PA3496 (Leucyl-tRNA synthetase), Pseudomonas aeruginosa [Q9HYB3]

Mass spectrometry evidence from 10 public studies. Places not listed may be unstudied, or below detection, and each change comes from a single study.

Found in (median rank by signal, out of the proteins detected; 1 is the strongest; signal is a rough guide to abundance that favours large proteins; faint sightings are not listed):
- cultured cells [no. 1300 of 3100 (8 studies, middle half 720 to 1600)]
- cultured cells (Pseudomonas aeruginosa with Pseudomonas phage phiKZ) [no. 1900 of 3000 (2 studies, 1500 to 2300)]

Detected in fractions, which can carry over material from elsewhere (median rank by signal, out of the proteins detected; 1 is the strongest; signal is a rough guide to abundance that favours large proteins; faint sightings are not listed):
- cultured cells, soluble fraction [no. 470 of 2200 (1 study)]

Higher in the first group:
- hydrogen peroxide (2 h) vs untreated 2 h control — Pseudomonas aeruginosa clinical isolate LESB58 grown in cation-adjusted Mueller-Hinton broth — 1.7x (n=4)
- 10 µM D3 vs DMSO — Pseudomonas aeruginosa PAO1 cells — 1.8x (n=4)